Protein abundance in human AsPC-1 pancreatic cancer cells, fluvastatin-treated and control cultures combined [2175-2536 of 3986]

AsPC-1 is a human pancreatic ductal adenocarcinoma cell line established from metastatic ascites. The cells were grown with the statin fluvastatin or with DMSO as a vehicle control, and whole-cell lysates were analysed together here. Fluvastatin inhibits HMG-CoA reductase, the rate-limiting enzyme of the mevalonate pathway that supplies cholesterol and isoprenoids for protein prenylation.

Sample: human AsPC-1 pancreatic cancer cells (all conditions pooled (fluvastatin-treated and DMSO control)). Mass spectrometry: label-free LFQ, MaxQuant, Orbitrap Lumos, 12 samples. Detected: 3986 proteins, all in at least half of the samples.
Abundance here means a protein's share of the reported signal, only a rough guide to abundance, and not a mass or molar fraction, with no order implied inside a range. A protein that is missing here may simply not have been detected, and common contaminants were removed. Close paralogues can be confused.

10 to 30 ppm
AACS (Acetoacetyl-CoA synthetase); AAK1 (AP2-associated protein kinase 1); AARSD1 (Alanyl-tRNA editing protein Aarsd1); ABCF3 (ATP-binding cassette sub-family F member 3); ABLIM1 (Actin-binding LIM protein 1); ABR (Active breakpoint cluster region-related protein); ACAP2 (Arf-GAP with coiled-coil, ANK repeat and PH domain-containing protein 2); ACBD5 (Acyl-CoA-binding domain-containing protein 5); ACOT13 (Acyl-coenzyme A thioesterase 13); ACTR10 (Actin-related protein 10); ADAM10 (Disintegrin and metalloproteinase domain-containing protein 10); ADISSP (Adipose-secreted signaling protein); AGFG1 (Arf-GAP domain and FG repeat-containing protein 1); AGO2/AGO1 (Protein argonaute-2); AIDA (Axin interactor, dorsalization-associated protein); AK6 (Adenylate kinase isoenzyme 6); ALAD (Delta-aminolevulinic acid dehydratase); ALG5 (Dolichyl-phosphate beta-glucosyltransferase); ANAPC7 (Anaphase-promoting complex subunit 7); ANK1 (Ankyrin-1); ANKFY1 (Rabankyrin-5); ANKHD1 (Ankyrin repeat and KH domain-containing protein 1); AP1G1 (AP-1 complex subunit gamma-1); APIP (Methylthioribulose-1-phosphate dehydratase).
AQR (RNA helicase aquarius); ARHGEF16 (Rho guanine nucleotide exchange factor 16); ARHGEF7 (Rho guanine nucleotide exchange factor 7); ARL2 (ADP-ribosylation factor-like protein 2); ARL6IP5 (PRA1 family protein 3); ARL8B/ARL8A (ADP-ribosylation factor-like protein 8B); ARMC1 (Armadillo repeat-containing protein 1); ASAH1 (Acid ceramidase); ASAP2 (Arf-GAP with SH3 domain, ANK repeat and PH domain-containing protein 2); ASNS (Asparagine synthetase [glutamine-hydrolyzing]); ATAD3A (ATPase family AAA domain-containing protein 3A); ATE1 (Arginyl-tRNA--protein transferase 1); ATG5 (Autophagy protein 5); ATP13A1 (Endoplasmic reticulum transmembrane helix translocase); ATP5ME (ATP synthase F(0) complex subunit e, mitochondrial); ATP5MF (ATP synthase F(0) complex subunit f, mitochondrial); ATP5MK (ATP synthase F(0) complex subunit k, mitochondrial); ATP5PB (ATP synthase peripheral stalk subunit b, mitochondrial); ATP6V1H (V-type proton ATPase subunit H); ATXN2 (Ataxin-2); BABAM1 (BRISC and BRCA1-A complex member 1); BACH1 (Transcription regulator protein BACH1); BAX (Apoptosis regulator BAX); BCKDHB (2-oxoisovalerate dehydrogenase subunit beta, mitochondrial).
BDH1 (D-beta-hydroxybutyrate dehydrogenase, mitochondrial); BMS1 (Ribosome biogenesis protein BMS1 homolog); BRCC3 (Lys-63-specific deubiquitinase BRCC36); BRD4 (Bromodomain-containing protein 4); BRI3BP (BRI3-binding protein); BUD31 (Protein BUD31 homolog); C11orf98 (Uncharacterized protein C11orf98); CAMK2G (Calcium/calmodulin-dependent protein kinase type II subunit gamma); CBL (E3 ubiquitin-protein ligase CBL); CCDC12 (Coiled-coil domain-containing protein 12); CCDC50 (Coiled-coil domain-containing protein 50); CCNB1 (G2/mitotic-specific cyclin-B1); CD44 (CD44 antigen); CDC73 (Parafibromin); CEBPZ (CCAAT/enhancer-binding protein zeta); CHCHD3 (MICOS complex subunit MIC19); CHID1 (Chitinase domain-containing protein 1); CHLSN (Protein cholesin); CHM (Rab proteins geranylgeranyltransferase component A 1); CHMP3 (Charged multivesicular body protein 3); CLINT1 (Clathrin interactor 1); CLTA (Clathrin light chain A); CMAS (N-acylneuraminate cytidylyltransferase); CNOT9 (CCR4-NOT transcription complex subunit 9).
COQ5 (2-methoxy-6-polyprenyl-1,4-benzoquinol methylase, mitochondrial); CORO2A (Coronin-2A); COX6C (Cytochrome c oxidase subunit 6C); CPOX (Oxygen-dependent coproporphyrinogen-III oxidase, mitochondrial); CRYZL1 (Quinone oxidoreductase-like protein 1); CSK (Tyrosine-protein kinase CSK); CTCF (Transcriptional repressor CTCF); CUL5 (Cullin-5); CWC15 (Spliceosome-associated protein CWC15 homolog); CWC27 (Spliceosome-associated protein CWC27 homolog); CZIB (CXXC motif containing zinc binding protein); D2HGDH (D-2-hydroxyglutarate dehydrogenase, mitochondrial); DCAF13 (DDB1- and CUL4-associated factor 13); DCAF8 (DDB1- and CUL4-associated factor 8); DDC (Aromatic-L-amino-acid decarboxylase); DDRGK1 (DDRGK domain-containing protein 1); DENND10P1 (Putative DENN domain-containing protein 10 B); DEPTOR (DEP domain-containing mTOR-interacting protein); DFFA (DNA fragmentation factor subunit alpha); DHRS4 (Dehydrogenase/reductase SDR family member 4); DHX16 (Pre-mRNA-splicing factor ATP-dependent RNA helicase DHX16); DHX29 (ATP-dependent RNA helicase DHX29); DIMT1 (Dimethyladenosine transferase); DIS3L2 (DIS3-like exonuclease 2).
DNAAF10 (Dynein axonemal assembly factor 10); DNAJC9 (DnaJ homolog subfamily C member 9); DPM1 (Dolichol-phosphate mannosyltransferase subunit 1); DUSP12 (Dual specificity protein phosphatase 12); DUSP3 (Dual specificity protein phosphatase 3); EARS2 (Nondiscriminating glutamyl-tRNA synthetase EARS2, mitochondrial); ECE1 (Endothelin-converting enzyme 1); EIF1B (Eukaryotic translation initiation factor 1b); EIF2B2 (Translation initiation factor eIF2B subunit beta); EIF2B3 (Translation initiation factor eIF2B subunit gamma); EIF2D (Eukaryotic translation initiation factor 2D); EIPR1 (EARP and GARP complex-interacting protein 1); ELP2 (Elongator complex protein 2); ENAH (Protein enabled homolog); EPHX2 (Bifunctional epoxide hydrolase 2); EPN1 (Epsin-1); ERBIN (Erbin); EXOC2 (Exocyst complex component 2); EXOSC2 (Exosome complex component RRP4); EXOSC4 (Exosome complex component RRP41); EXOSC5 (Exosome complex component RRP46); EXOSC7 (Exosome complex component RRP42); EXOSC8 (Exosome complex component RRP43); FABP5 (Fatty acid-binding protein 5).
FAF1 (FAS-associated factor 1); FAM107B (Protein FAM107B); FAM83H (Protein FAM83H); FAM91A1 (Protein FAM91A1); FKBP15 (FK506-binding protein 15); FKBP8 (Peptidyl-prolyl cis-trans isomerase FKBP8); FTSJ3 (pre-rRNA 2'-O-ribose RNA methyltransferase FTSJ3); GALNT2 (Polypeptide N-acetylgalactosaminyltransferase 2); GBE1 (1,4-alpha-glucan-branching enzyme); GCA (Grancalcin); GCDH (Glutaryl-CoA dehydrogenase, mitochondrial); GET4 (Golgi to ER traffic protein 4 homolog); GIPC1 (PDZ domain-containing protein GIPC1); GIT1 (ARF GTPase-activating protein GIT1); GLB1 (Beta-galactosidase); GLO1 (Lactoylglutathione lyase); GNS (N-acetylglucosamine-6-sulfatase); GOLGA3 (Golgin subfamily A member 3); GOLGB1 (Golgin subfamily B member 1); GPKOW (G-patch domain and KOW motifs-containing protein); GRB7 (Growth factor receptor-bound protein 7); GTF3C4 (General transcription factor 3C polypeptide 4); GTPBP10 (GTP-binding protein 10); GYG1 (Glycogenin-1).
GYS1 (Glycogen [starch] synthase, muscle); HBS1L (HBS1-like protein); HEATR5B (HEAT repeat-containing protein 5B); HNF4A (Hepatocyte nuclear factor 4-alpha); HTT (Huntingtin); IGF2R (Cation-independent mannose-6-phosphate receptor); IK (Protein Red); IRAK1 (Interleukin-1 receptor-associated kinase 1); IRS1 (Insulin receptor substrate 1); ITGAV (Integrin alpha-V); IVNS1ABP (Influenza virus NS1A-binding protein); KCMF1 (E3 ubiquitin-protein ligase KCMF1); KCTD9 (BTB/POZ domain-containing protein KCTD9); KPNA1 (Importin subunit alpha-5); KRR1 (KRR1 small subunit processome component homolog); LAMTOR2 (Ragulator complex protein LAMTOR2); LANCL1 (Glutathione S-transferase LANCL1); LANCL2 (LanC-like protein 2); LARP4B (La-related protein 4B); LMCD1 (LIM and cysteine-rich domains protein 1); LRWD1 (Leucine-rich repeat and WD repeat-containing protein 1); LSM12 (Protein LSM12); LSS (Lanosterol synthase); LYRM7 (Complex III assembly factor LYRM7).
LZIC (Protein LZIC); MAD1L1 (Mitotic spindle assembly checkpoint protein MAD1); MAP2K1 (Dual specificity mitogen-activated protein kinase kinase 1); MAP4K4 (Mitogen-activated protein kinase kinase kinase kinase 4); MBD3 (Methyl-CpG-binding domain protein 3); MBOAT7 (Membrane-bound acylglycerophosphatidylinositol O-acyltransferase MBOAT7); MDN1 (Midasin); MESD (LRP chaperone MESD); MGMT (Methylated-DNA--protein-cysteine methyltransferase); MICAL2 ([F-actin]-monooxygenase MICAL2); MIX23 (Protein MIX23); MOGS (Mannosyl-oligosaccharide glucosidase); MOV10 (Helicase MOV-10); MRPL1 (Large ribosomal subunit protein uL1m); MRPL11 (Large ribosomal subunit protein uL11m); MRPL16 (Large ribosomal subunit protein uL16m); MRPL17 (Large ribosomal subunit protein bL17m); MRPL19 (Large ribosomal subunit protein bL19m); MRPL23 (Large ribosomal subunit protein uL23m); MRPL24 (Large ribosomal subunit protein uL24m); MRPL46 (Large ribosomal subunit protein mL46); MRPL47 (Large ribosomal subunit protein uL29m); MRPL9 (Large ribosomal subunit protein bL9m); MRPS23 (Small ribosomal subunit protein mS23).
MRPS25 (Small ribosomal subunit protein mS25); MRPS28 (Small ribosomal subunit protein bS1m); MRPS30 (Large ribosomal subunit protein mL65); MRPS31 (Small ribosomal subunit protein mS31); MRPS5 (Small ribosomal subunit protein uS5m); MSI2 (RNA-binding protein Musashi homolog 2); MTPAP (Poly(A) RNA polymerase, mitochondrial); MYLK (Myosin light chain kinase, smooth muscle); MYO7B (Unconventional myosin-VIIb); NAPA (Alpha-soluble NSF attachment protein); NCOA6 (Nuclear receptor coactivator 6); NCOR2 (Nuclear receptor corepressor 2); NDUFA10 (NADH dehydrogenase [ubiquinone] 1 alpha subcomplex subunit 10, mitochondrial); NDUFA5 (NADH dehydrogenase [ubiquinone] 1 alpha subcomplex subunit 5); NDUFB9 (NADH dehydrogenase [ubiquinone] 1 beta subcomplex subunit 9); NDUFV2 (NADH dehydrogenase [ubiquinone] flavoprotein 2, mitochondrial); NEB (Nebulin); NEK7 (Serine/threonine-protein kinase Nek7); NFU1 (NFU1 iron-sulfur cluster scaffold homolog, mitochondrial); NIP7 (60S ribosome subunit biogenesis protein NIP7 homolog); NOC3L (Nucleolar complex protein 3 homolog); NOC4L (Nucleolar complex protein 4 homolog); NOL10 (Nucleolar protein 10); NOL9 (Polynucleotide 5'-hydroxyl-kinase NOL9).
NOP16 (Nucleolar protein 16); NOSIP (Nitric oxide synthase-interacting protein); NPC2 (NPC intracellular cholesterol transporter 2); NPEPL1 (Probable aminopeptidase NPEPL1); NUCB1 (Nucleobindin-1); NUDT19 (Acyl-coenzyme A diphosphatase NUDT19); NUFIP2 (FMR1-interacting protein NUFIP2); NUP107 (Nuclear pore complex protein Nup107); NUP205 (Nuclear pore complex protein Nup205); NUP62 (Nuclear pore glycoprotein p62); NUP88 (Nuclear pore complex protein Nup88); NXF1 (Nuclear RNA export factor 1); OSBPL9 (Oxysterol-binding protein-related protein 9); OTUD6B (Deubiquitinase OTUD6B); PAK1 (Serine/threonine-protein kinase PAK 1); PAPOLA (Poly(A) polymerase alpha); PATL1 (Protein PAT1 homolog 1); PBK (Lymphokine-activated killer T-cell-originated protein kinase); PBRM1 (Protein polybromo-1); PCCB (Propionyl-CoA carboxylase beta chain, mitochondrial); PCID2 (PCI domain-containing protein 2); PDCD4 (Programmed cell death protein 4); PDCL3 (Phosducin-like protein 3); PDPK1/PDPK2P (3-phosphoinositide-dependent protein kinase 1).
PDPR (Pyruvate dehydrogenase phosphatase regulatory subunit, mitochondrial); PDZD11 (PDZ domain-containing protein 11); PEX11B (Peroxisomal membrane protein 11B); PFDN4 (Prefoldin subunit 4); PHC2 (Polyhomeotic-like protein 2); PICALM (Phosphatidylinositol-binding clathrin assembly protein); PIH1D1 (PIH1 domain-containing protein 1); PLEKHA6 (Pleckstrin homology domain-containing family A member 6); PLP2 (Proteolipid protein 2); PNMA2 (Paraneoplastic antigen Ma2); POGZ (Pogo transposable element with ZNF domain); POLR1B (DNA-directed RNA polymerase I subunit RPA2); POLR2C (DNA-directed RNA polymerase II subunit RPB3); PPIH (Peptidyl-prolyl cis-trans isomerase H); PPM1B (Protein phosphatase 1B); PPP1R13L (RelA-associated inhibitor); PPP1R18 (Phostensin); PPWD1 (Peptidylprolyl isomerase domain and WD repeat-containing protein 1); PRKAR1B (cAMP-dependent protein kinase type I-beta regulatory subunit); PRKCI (Protein kinase C iota type); PRP4K (Serine/threonine-protein kinase PRP4 homolog); PRPF38A (Pre-mRNA-splicing factor 38A); PRXL2A (Peroxiredoxin-like 2A); PSAT1 (Phosphoserine aminotransferase).
PTRH2 (Peptidyl-tRNA hydrolase 2, mitochondrial); PTTG1IP (Pituitary tumor-transforming gene 1 protein-interacting protein); PUM1 (Pumilio homolog 1); PURA (Transcriptional activator protein Pur-alpha); Q6ZSR9 (Uncharacterized protein FLJ45252); RAB13 (Ras-related protein Rab-13); RAB31 (Ras-related protein Rab-31); RAB5A (Ras-related protein Rab-5A); RAB8A (Ras-related protein Rab-8A); RBM10 (RNA-binding protein 10); RBM19 (Probable RNA-binding protein 19); RBM22 (Pre-mRNA-splicing factor RBM22); RBM26 (RNA-binding protein 26); RBM34 (RNA-binding protein 34); RCC1L (RCC1-like G exchanging factor-like protein); RIPK1 (Receptor-interacting serine/threonine-protein kinase 1); RMDN1 (Regulator of microtubule dynamics protein 1); RNF20 (E3 ubiquitin-protein ligase BRE1A); RPL7L1 (Ribosomal protein uL30-like); RPP40 (Ribonuclease P protein subunit p40); RPRD1A (Regulation of nuclear pre-mRNA domain-containing protein 1A); RPS27L (Ribosomal protein eS27-like); RPS6KA4 (Ribosomal protein S6 kinase alpha-4); RRP9 (U3 small nucleolar RNA-interacting protein 2).
RTKN (Rhotekin); SACM1L (Phosphatidylinositol-3-phosphatase SAC1); SCAF4 (SR-related and CTD-associated factor 4); SCAMP3 (Secretory carrier-associated membrane protein 3); SDHAF2 (Succinate dehydrogenase assembly factor 2, mitochondrial); SDSL (Serine dehydratase-like); SEC23B (Protein transport protein Sec23B); SETD3 (Actin-histidine N-methyltransferase); SF3B5 (Splicing factor 3B subunit 5); SH3GLB2 (Endophilin-B2); SIRT5 (NAD-dependent protein deacylase sirtuin-5, mitochondrial); SKIC2 (Superkiller complex protein 2); SLC25A1 (Tricarboxylate transport protein, mitochondrial); SLC25A11 (Mitochondrial 2-oxoglutarate/malate carrier protein); SLC25A22 (Mitochondrial glutamate carrier 1); SMAP (Small acidic protein); SMARCE1 (SWI/SNF-related matrix-associated actin-dependent regulator of chromatin subfamily E member 1); SMCHD1 (Structural maintenance of chromosomes flexible hinge domain-containing protein 1); SNX27 (Sorting nexin-27); SPCS2 (Signal peptidase complex subunit 2); SPTBN2 (Spectrin beta chain, non-erythrocytic 2); SRA1 (Steroid receptor RNA activator 1); SRPK1 (SRSF protein kinase 1); SSR1 (Translocon-associated protein subunit alpha).
STAMBP (STAM-binding protein); STT3B (Dolichyl-diphosphooligosaccharide--protein glycosyltransferase subunit STT3B); STX7 (Syntaxin-7); SULT2B1 (Sulfotransferase 2B1); TACO1 (Translational activator of cytochrome c oxidase 1); TBC1D24 (TBC1 domain family member 24); TBC1D5 (TBC1 domain family member 5); TBK1 (Serine/threonine-protein kinase TBK1); TFB2M (Dimethyladenosine transferase 2, mitochondrial); THOC1 (THO complex subunit 1); THOC3 (THO complex subunit 3); TLE3 (Transducin-like enhancer protein 3); TM9SF2 (Transmembrane 9 superfamily member 2); TMCO1 (Calcium load-activated calcium channel); TMEM263 (Transmembrane protein 263); TMF1 (TATA element modulatory factor); TOMM20 (Mitochondrial import receptor subunit TOM20 homolog); TPX2 (Targeting protein for Xklp2); TRAPPC3 (Trafficking protein particle complex subunit 3); TRIM33 (E3 ubiquitin-protein ligase TRIM33); TRIM47 (E3 ubiquitin-protein ligase TRIM47); TRIOBP (TRIO and F-actin-binding protein); TRIP13 (Pachytene checkpoint protein 2 homolog); TRIP6 (Thyroid receptor-interacting protein 6).
TTC27 (Tetratricopeptide repeat protein 27); TUBB2B (Tubulin beta-2B chain); TUBB4A (Tubulin beta-4A chain); TXN2 (Thioredoxin, mitochondrial); TXNDC9 (Thioredoxin domain-containing protein 9); TYMP (Thymidine phosphorylase); UBE2E1 (Ubiquitin-conjugating enzyme E2 E1); UBE2R2 (Ubiquitin-conjugating enzyme E2 R2); UBE4A (Ubiquitin conjugation factor E4 A); UBLCP1 (Ubiquitin-like domain-containing CTD phosphatase 1); UHRF1 (E3 ubiquitin-protein ligase UHRF1); UNC119B (Protein unc-119 homolog B); USP19 (Ubiquitin carboxyl-terminal hydrolase 19); USP24 (Ubiquitin carboxyl-terminal hydrolase 24); UTP4 (U3 small nucleolar RNA-associated protein 4 homolog); VMP1 (Vacuole membrane protein 1); VPS36 (Vacuolar protein-sorting-associated protein 36); VPS51 (Vacuolar protein sorting-associated protein 51 homolog); WDR18 (WD repeat-containing protein 18); WDR36 (WD repeat-containing protein 36); WDR44 (WD repeat-containing protein 44); WIPI2 (WD repeat domain phosphoinositide-interacting protein 2); XRCC1 (DNA repair protein XRCC1); ZFPL1 (Zinc finger protein-like 1).
ZNF207 (BUB3-interacting and GLEBS motif-containing protein ZNF207); ZPR1 (Zinc finger protein ZPR1).